PA0167 (Probable transcriptional regulator) in Pseudomonas aeruginosa

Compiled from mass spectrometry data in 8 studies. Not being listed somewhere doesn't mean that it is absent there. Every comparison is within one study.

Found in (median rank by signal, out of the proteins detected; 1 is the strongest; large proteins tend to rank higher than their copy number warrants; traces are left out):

- cultured cells (Pseudomonas aeruginosa with Pseudomonas phage WCHPA-P1): no. 1100 of 3400 (1 study)
- cultured cells: no. 1600 of 3900 (3 studies, 1600 to 2100)
- cultured cells (Pseudomonas aeruginosa with Pseudomonas phage phiKZ): no. 1700 of 2700 (1 study)

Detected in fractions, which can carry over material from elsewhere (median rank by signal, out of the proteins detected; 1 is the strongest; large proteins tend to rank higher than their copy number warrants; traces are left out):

- cultured cells, extracellular vesicles: no. 400 of 1800 (1 study)

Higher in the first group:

- hydrogen peroxide (2 h) vs untreated 2 h control, in Pseudomonas aeruginosa clinical isolate LESB58 grown in cation-adjusted Mueller-Hinton broth: 3-fold (n=4)
- oxaborole-resistant mutant 11 vs wild type, in Pseudomonas aeruginosa cultured in LB medium to early stationary phase: 1.7-fold (n=4)